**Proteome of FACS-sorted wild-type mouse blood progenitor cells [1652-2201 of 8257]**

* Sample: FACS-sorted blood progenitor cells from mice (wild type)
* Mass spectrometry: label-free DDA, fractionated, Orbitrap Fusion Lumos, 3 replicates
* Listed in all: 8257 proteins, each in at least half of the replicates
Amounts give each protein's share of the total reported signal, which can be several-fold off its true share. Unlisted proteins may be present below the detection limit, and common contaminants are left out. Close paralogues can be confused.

* Dnajb1 [96 ppm]
* Ndufb10 [96 ppm]
* Twf1 [96 ppm]
* Nmral1 [96 ppm]
* Amdhd2 [96 ppm]
* Ubash3a [96 ppm]
* Chd1 [96 ppm]
* Gapvd1 [96 ppm]
* Ppil2 [96 ppm]
* Pck2 [96 ppm]
* Eif2b3 [96 ppm]
* Map1s [95 ppm]
* Gabpa [95 ppm]
* Nop10 [95 ppm]
* Vapb [95 ppm]
* Papola [95 ppm]
* Ehmt2 [95 ppm]
* Txndc12 [94 ppm]
* Rbbp6 [94 ppm]
* Zc3h14 [94 ppm]
* Tbc1d15 [94 ppm]
* Ube2c [94 ppm]
* Ythdf3 [94 ppm]
* Cox7c [94 ppm]
* Nsd2 [94 ppm]
* Ccdc88b [94 ppm]
* Ahcyl1 [93 ppm]
* Cyb5r3 [93 ppm]
* Ogfr [93 ppm]
* Tmsb10 [93 ppm]
* Utp15 [93 ppm]
* Gfpt1 [93 ppm]
* Tubb6 [93 ppm]
* Arid2 [93 ppm]
* Cpt2 [93 ppm]
* Vav3 [93 ppm]
* Golga3 [93 ppm]
* Crnkl1 [93 ppm]
* Ehd4 [93 ppm]
* Nampt [93 ppm]
* Ppie [93 ppm]
* Pcca [93 ppm]
* Cdc73 [92 ppm]
* Sgta [92 ppm]
* Pik3cd [92 ppm]
* Rtf1 [92 ppm]
* Nop16 [92 ppm]
* Hirip3 [92 ppm]
* Prdm2 [92 ppm]
* Lsm8 [92 ppm]
* Ppp2r5d [91 ppm]
* Trip13 [91 ppm]
* Gbp7 [91 ppm]
* Ddi2 [91 ppm]
* Sar1a [91 ppm]
* Cisd1 [91 ppm]
* Mtatp8 [91 ppm]
* Otud4 [91 ppm]
* Isoc1 [91 ppm]
* Usp19 [91 ppm]
* Pnpt1 [91 ppm]
* Mrps27 [91 ppm]
* Pola2 [91 ppm]
* Fnbp1 [91 ppm]
* Ubr7 [91 ppm]
* Smndc1 [91 ppm]
* Acp1 [91 ppm]
* Srpra [90 ppm]
* Sri [90 ppm]
* Dcaf8 [90 ppm]
* Myo9b [90 ppm]
* Ctsa [90 ppm]
* Stub1 [90 ppm]
* Nup35 [90 ppm]
* Ndufa6 [89 ppm]
* Qrich1 [89 ppm]
* Cdc16 [89 ppm]
* Sbno1 [89 ppm]
* Cwc15 [89 ppm]
* Rrs1 [89 ppm]
* Atp13a1 [89 ppm]
* Dicer1 [89 ppm]
* Bptf [89 ppm]
* Tpx2 [89 ppm]
* Ccdc22 [89 ppm]
* Samsn1 [89 ppm]
* Sec24b [88 ppm]
* Zc3h18 [88 ppm]
* Cux1 [88 ppm]
* Denr [88 ppm]
* Rin3 [88 ppm]
* Fam50a [88 ppm]
* Wdr48 [88 ppm]
* Larp4 [88 ppm]
* Exosc7 [88 ppm]
* Foxk1 [88 ppm]
* Esf1 [88 ppm]
* Mtf2 [88 ppm]
* Ufm1 [88 ppm]
* Sumo1 [88 ppm]
* Riox2 [88 ppm]
* Gyg1 [88 ppm]
* Acsl5 [88 ppm]
* Rbm15 [88 ppm]
* Kif2a [88 ppm]
* Mtch2 [88 ppm]
* Etfdh [88 ppm]
* Ivns1abp [88 ppm]
* Exosc2 [88 ppm]
* Prcp [87 ppm]
* Smap [87 ppm]
* Pigs [87 ppm]
* Ppan [87 ppm]
* Atad1 [87 ppm]
* Noa1 [87 ppm]
* Nucb2 [87 ppm]
* Thoc6 [87 ppm]
* Trim33 [87 ppm]
* Xpo7 [86 ppm]
* Tbcb [86 ppm]
* Zpr1 [86 ppm]
* Pop1 [86 ppm]
* Nploc4 [86 ppm]
* Pgp [86 ppm]
* Rpf2 [86 ppm]
* Lin7c [86 ppm]
* Ylpm1 [86 ppm]
* Rab3gap1 [86 ppm]
* Tmx1 [86 ppm]
* B4galnt1 [86 ppm]
* Usp48 [86 ppm]
* Fkbp2 [86 ppm]
* Rgs18 [86 ppm]
* Ctps2 [86 ppm]
* Grwd1 [86 ppm]
* Gtf3c4 [86 ppm]
* Ddx56 [85 ppm]
* Reep5 [85 ppm]
* Nfkb1 [85 ppm]
* Arfgap2 [85 ppm]
* Ep300 [85 ppm]
* Ndufs5 [85 ppm]
* Vac14 [85 ppm]
* Cast [85 ppm]
* Gnl2 [85 ppm]
* Timeless [85 ppm]
* Cops6 [85 ppm]
* Gak [85 ppm]
* Lsm14a [85 ppm]
* Ube2o [85 ppm]
* L3hypdh [85 ppm]
* Zw10 [85 ppm]
* Parn [85 ppm]
* Prps1l1 [85 ppm]
* Spr [85 ppm]
* Cstf2t [85 ppm]
* Ilk [85 ppm]
* Maz [85 ppm]
* Sfr1 [85 ppm]
* Acadvl [85 ppm]
* Ctsb [85 ppm]
* Dhx37 [84 ppm]
* Cdc40 [84 ppm]
* Prim1 [84 ppm]
* Nop9 [84 ppm]
* Larp4b [84 ppm]
* Cnpy3 [84 ppm]
* Fip1l1 [84 ppm]
* Itsn2 [84 ppm]
* Yme1l1 [84 ppm]
* Impdh1 [84 ppm]
* Rnf2 [84 ppm]
* Picalm [84 ppm]
* Srsf11 [84 ppm]
* Ppil1 [83 ppm]
* Blvra [83 ppm]
* Cstf1 [83 ppm]
* Ctr9 [83 ppm]
* Wdfy4 [83 ppm]
* Afg3l2 [83 ppm]
* Prps2 [83 ppm]
* Ndufb4 [83 ppm]
* Etv6 [83 ppm]
* Thoc5 [83 ppm]
* Arrb2 [83 ppm]
* Znf22 [83 ppm]
* Naxe [83 ppm]
* Epx [83 ppm]
* Fmr1 [83 ppm]
* Glrx [82 ppm]
* Paf1 [82 ppm]
* Idi1 [82 ppm]
* Nln [82 ppm]
* Noc3l [82 ppm]
* Rab3gap2 [82 ppm]
* Sdad1 [82 ppm]
* Gda [82 ppm]
* Eif2b5 [82 ppm]
* Fam136a [82 ppm]
* Lims1 [81 ppm]
* Ipo11 [81 ppm]
* Mrps9 [81 ppm]
* Mtor [81 ppm]
* Mmut [81 ppm]
* Champ1 [81 ppm]
* Tpd52 [81 ppm]
* Ppp1r10 [81 ppm]
* Urod [81 ppm]
* Rnaseh2a [81 ppm]
* Kmt2d [81 ppm]
* Las1l [81 ppm]
* Tmem214 [81 ppm]
* Atf7ip [81 ppm]
* H6pd [81 ppm]
* Ints1 [81 ppm]
* Mical1 [81 ppm]
* Ercc6l [81 ppm]
* Uck2 [81 ppm]
* Fam98b [81 ppm]
* Agk [81 ppm]
* Cep131 [80 ppm]
* Luc7l [80 ppm]
* Strbp [80 ppm]
* Nek9 [80 ppm]
* Eed [80 ppm]
* Nrbp1 [80 ppm]
* Arglu1 [80 ppm]
* Skic2 [80 ppm]
* Erlin2 [80 ppm]
* Foxp1 [80 ppm]
* Pelp1 [80 ppm]
* Snx6 [79 ppm]
* Mthfd2 [79 ppm]
* Rab21 [79 ppm]
* Tmed2 [79 ppm]
* Snap23 [79 ppm]
* Xpot [79 ppm]
* Tor1aip1 [79 ppm]
* Rpp30 [79 ppm]
* Pin1 [79 ppm]
* Dus3l [79 ppm]
* Klc1 [79 ppm]
* Glb1 [79 ppm]
* Aip [79 ppm]
* Marcks [79 ppm]
* Gmds [79 ppm]
* Rpl22l1 [79 ppm]
* Arpc5l [79 ppm]
* Exosc3 [79 ppm]
* Nsd1 [79 ppm]
* Gnai3 [79 ppm]
* Wtap [79 ppm]
* Lypla2 [79 ppm]
* Rab18 [78 ppm]
* Thoc1 [78 ppm]
* Ndufs6 [78 ppm]
* Sdcbp [78 ppm]
* Alb [78 ppm]
* Igbp1 [78 ppm]
* Nip7 [78 ppm]
* Cnn2 [78 ppm]
* Ppm1f [78 ppm]
* Exosc8 [78 ppm]
* Apaf1 [78 ppm]
* Rsf1 [78 ppm]
* Znrd2 [78 ppm]
* Crkl [78 ppm]
* Ints3 [78 ppm]
* Cnot10 [78 ppm]
* Rbm6 [78 ppm]
* Gtf2b [78 ppm]
* Htra2 [78 ppm]
* Ppp4c [78 ppm]
* Sec22b [78 ppm]
* Nipbl [78 ppm]
* Afg2a [78 ppm]
* Ppa2 [78 ppm]
* Ubfd1 [77 ppm]
* Tmem43 [77 ppm]
* Vps13c [77 ppm]
* Efl1 [77 ppm]
* Pus10 [77 ppm]
* Clasp2 [77 ppm]
* Trmt1l [77 ppm]
* Dcun1d1 [77 ppm]
* Cyb5b [77 ppm]
* Lsm3 [77 ppm]
* Polr2c [77 ppm]
* Nedd8 [77 ppm]
* Itgal [77 ppm]
* Wdr74 [77 ppm]
* Fto [77 ppm]
* Was [77 ppm]
* Ssr1 [77 ppm]
* Ilkap [77 ppm]
* Srp14 [77 ppm]
* Acot9 [77 ppm]
* Cep350 [76 ppm]
* Pml [76 ppm]
* Gmip [76 ppm]
* Psme3ip1 [76 ppm]
* Sp110 [76 ppm]
* Atp6v1f [76 ppm]
* Rasal3 [76 ppm]
* Bcap29 [76 ppm]
* Nucks1 [76 ppm]
* Timm9 [76 ppm]
* Ubqln2 [76 ppm]
* Zcchc8 [76 ppm]
* Hsd17b11 [76 ppm]
* Cdk13 [76 ppm]
* Inpp5b [76 ppm]
* Mrps35 [76 ppm]
* Atad5 [76 ppm]
* Hmgcs1 [76 ppm]
* Rprd2 [76 ppm]
* Pgrmc1 [76 ppm]
* Mapk3 [76 ppm]
* Ncam1 [76 ppm]
* Atp6v1c1 [75 ppm]
* Lzic [75 ppm]
* Phf3 [75 ppm]
* Ddx50 [75 ppm]
* Osbp [75 ppm]
* Msi2 [75 ppm]
* Gtf2e2 [75 ppm]
* Kif20b [75 ppm]
* Rbm19 [75 ppm]
* Sord [75 ppm]
* H2ax [75 ppm]
* Pym1 [75 ppm]
* Fdxr [75 ppm]
* Skic3 [75 ppm]
* Setd2 [75 ppm]
* Myh10 [74 ppm]
* Mfap1b/Mfap1a [74 ppm]
* Haus6 [74 ppm]
* Nol8 [74 ppm]
* Nup37 [74 ppm]
* Chaf1b [74 ppm]
* Smarcd1 [74 ppm]
* Fam162a [74 ppm]
* Aaas [74 ppm]
* Psmd9 [74 ppm]
* Asrgl1 [74 ppm]
* Stt3a [74 ppm]
* Eloa [74 ppm]
* Abcb7 [74 ppm]
* Cggbp1 [74 ppm]
* Pbdc1 [74 ppm]
* Ankhd1 [74 ppm]
* Rassf2 [73 ppm]
* Nt5c [73 ppm]
* Rps6ka3 [73 ppm]
* Cit [73 ppm]
* Vps26b [73 ppm]
* Ahnak [73 ppm]
* Smarcad1 [73 ppm]
* Thumpd3 [73 ppm]
* Hnrnph3 [73 ppm]
* Bphl [73 ppm]
* Mtarc2 [73 ppm]
* Cpox [73 ppm]
* Bid [73 ppm]
* Clpp [73 ppm]
* Gbp3 [73 ppm]
* Myh14 [73 ppm]
* Prmt3 [73 ppm]
* Morf4l1 [73 ppm]
* Pmm2 [73 ppm]
* Abi1 [72 ppm]
* Timm8b [72 ppm]
* Dap3 [72 ppm]
* Tma7 [72 ppm]
* Pus1 [72 ppm]
* Gfus [72 ppm]
* Gne [72 ppm]
* Sh3gl1 [72 ppm]
* Dnph1 [72 ppm]
* Tiprl [72 ppm]
* Ago2 [72 ppm]
* Rbp1 [72 ppm]
* Ndc80 [72 ppm]
* Ssu72 [72 ppm]
* Dnajb6 [72 ppm]
* Hdhd2 [72 ppm]
* Dcakd [72 ppm]
* Lsm6 [72 ppm]
* Hdgfl2 [72 ppm]
* Imp4 [72 ppm]
* Arhgef7 [71 ppm]
* H1-0 [71 ppm]
* Nhlrc2 [71 ppm]
* Cwc22 [71 ppm]
* Nudcd1 [71 ppm]
* Npc2 [71 ppm]
* Map2k3 [71 ppm]
* Stxbp5 [71 ppm]
* Celf1 [71 ppm]
* Pdxdc1 [71 ppm]
* Ankrd28 [71 ppm]
* Akap9 [71 ppm]
* Utp4 [71 ppm]
* Eif4g3 [71 ppm]
* Gmppb [71 ppm]
* Zmynd8 [71 ppm]
* Rcor1 [71 ppm]
* Uqcrq [71 ppm]
* Prodh [71 ppm]
* Ak3 [71 ppm]
* Rbm22 [71 ppm]
* Cdc7 [71 ppm]
* Tab2 [70 ppm]
* Ptcd3 [70 ppm]
* Apool [70 ppm]
* Pdcd10 [70 ppm]
* Clpx [70 ppm]
* Grhpr [70 ppm]
* Prrc1 [70 ppm]
* Fli1 [70 ppm]
* Utrn [70 ppm]
* Ttc27 [70 ppm]
* Ptk7 [70 ppm]
* Nup188 [70 ppm]
* Ndufa7 [70 ppm]
* Syne1 [70 ppm]
* Sacm1l [70 ppm]
* Carm1 [70 ppm]
* Ints9 [70 ppm]
* Kat7 [70 ppm]
* Ash2l [70 ppm]
* Lsm5 [70 ppm]
* Prpf38a [70 ppm]
* Utp6 [69 ppm]
* Msto1 [69 ppm]
* Klhdc4 [69 ppm]
* Itgam [69 ppm]
* Rnaseh2b [69 ppm]
* Rtn4 [69 ppm]
* Eif2b1 [69 ppm]
* Nol10 [69 ppm]
* Lamp2 [69 ppm]
* Med1 [69 ppm]
* Cbfb [69 ppm]
* Ythdf1 [69 ppm]
* Urb1 [69 ppm]
* Vps36 [69 ppm]
* Card9 [68 ppm]
* Acyp1 [68 ppm]
* Lamtor3 [68 ppm]
* Golga2 [68 ppm]
* Copz1 [68 ppm]
* Eif4ebp2 [68 ppm]
* Spcs3 [68 ppm]
* Rock1 [68 ppm]
* Ppp1r21 [68 ppm]
* Pogz [68 ppm]
* Gys1 [68 ppm]
* C3 [68 ppm]
* Samm50 [68 ppm]
* Wnk1 [68 ppm]
* Rrp7a [68 ppm]
* Nudcd3 [68 ppm]
* Mark2 [68 ppm]
* Strn [68 ppm]
* Tk1 [68 ppm]
* Oxsr1 [67 ppm]
* Isy1 [67 ppm]
* Ankle2 [67 ppm]
* Ndufa5 [67 ppm]
* Rbm12 [67 ppm]
* Xpo4 [67 ppm]
* Mrpl3 [67 ppm]
* Specc1 [67 ppm]
* Sec16a [67 ppm]
* Dhrs4 [67 ppm]
* Ubl4a [67 ppm]
* Mre11 [67 ppm]
* Mrps31 [67 ppm]
* Slirp [67 ppm]
* Selenoh [67 ppm]
* Q91V76 Ester hydrolase C11orf54 homolog [67 ppm]
* Bysl [67 ppm]
* Cstf2 [67 ppm]
* Cstb [67 ppm]
* Rufy1 [67 ppm]
* Herc4 [67 ppm]
* Lsg1 [67 ppm]
* Apmap [66 ppm]
* Tubg1 [66 ppm]
* Htatsf1 [66 ppm]
* Atp13a3 [66 ppm]
* Csnk2a2 [66 ppm]
* Brcc3 [66 ppm]
* Map2k2 [66 ppm]
* Ubxn7 [66 ppm]
* Vamp3 [66 ppm]
* Srp9 [66 ppm]
* Npepl1 [66 ppm]
* Dnajc11 [66 ppm]
* Ccdc124 [66 ppm]
* N4bp2 [66 ppm]
* Utp3 [66 ppm]
* Tax1bp1 [66 ppm]
* Tbrg4 [66 ppm]
* Dhx30 [66 ppm]
* Snx27 [66 ppm]
* Washc2 [66 ppm]
* Tbl2 [66 ppm]
* Gtf3c1 [66 ppm]
* Dis3l2 [66 ppm]
* Senp3 [65 ppm]
* Xrn1 [65 ppm]
* Pals2 [65 ppm]
* Nt5c2 [65 ppm]
* Wdr26 [65 ppm]
* Mix23 [65 ppm]
* Znf280c [65 ppm]
* Atp6v1h [65 ppm]
* Ncapd3 [65 ppm]
* Reps1 [65 ppm]
* IntS13 [65 ppm]
* Rnf114 [65 ppm]
* Zmym2 [65 ppm]
* Strn4 [65 ppm]
* Cops7a [65 ppm]
* Aatf [65 ppm]
* Sec61a1 [65 ppm]
* Mob1a/Mob1b [65 ppm]
* Pstpip1 [65 ppm]
* Mndal [65 ppm]
* Tuba1a [65 ppm]
* Tmx4 [65 ppm]
* Parp2 [64 ppm]
* Pepd [64 ppm]
* Sec63 [64 ppm]
* Tm9sf2 [64 ppm]
* Pin4 [64 ppm]
* Saal1 [64 ppm]
* Lypla1 [64 ppm]
* Fes [64 ppm]
* Ctbp1 [64 ppm]
* Yars2 [64 ppm]
* Ubr2 [64 ppm]
* Virma [64 ppm]
* Arl8b [64 ppm]
* Stom [64 ppm]
* Creld2 [64 ppm]
* Ep400 [64 ppm]
* Wdr6 [64 ppm]